## A0A287HT99 Uncharacterized protein in Hordeum vulgare

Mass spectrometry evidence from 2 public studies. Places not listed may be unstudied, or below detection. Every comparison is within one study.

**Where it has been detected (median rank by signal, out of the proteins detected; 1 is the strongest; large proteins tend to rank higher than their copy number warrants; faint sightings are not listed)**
root tip [no. 1500 of 3900 (1 study)]
root [no. 1200 of 1900 (1 study)]
shoot [no. 1200 of 1800 (1 study)]

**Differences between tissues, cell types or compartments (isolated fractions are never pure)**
Hordeum vulgare | shoot vs root, untreated | 1.5-fold higher (n=3)